Title: SPAC23G3.12c, PDZ domain-containing protein C23G3.12c in Schizosaccharomyces pombe

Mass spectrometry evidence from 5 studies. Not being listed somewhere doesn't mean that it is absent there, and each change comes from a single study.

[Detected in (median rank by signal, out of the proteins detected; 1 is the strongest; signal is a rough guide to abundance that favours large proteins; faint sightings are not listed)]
• cultured cells | rank 740 of 2400 (4 studies, 470 to 1000)

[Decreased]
• fission yeast p41-nmt1:slp1 cells grown in EMM | thiamine (5 h, slp1 repression) vs 0 h | 1.6-fold (n=4)
• fission yeast p41-nmt1:slp1 cells grown in EMM | thiamine (6 h, slp1 repression) vs 0 h | 2-fold (n=4)
• Schizosaccharomyces pombe whole-cell lysates | phosphate-free medium for 8 h vs before starvation | 1.5-fold
• Schizosaccharomyces pombe whole-cell lysates | phosphate-free medium for 12 h vs before starvation | 1.7-fold
• Schizosaccharomyces pombe whole-cell lysates | phosphate-free medium for 24 h vs before starvation | 1.8-fold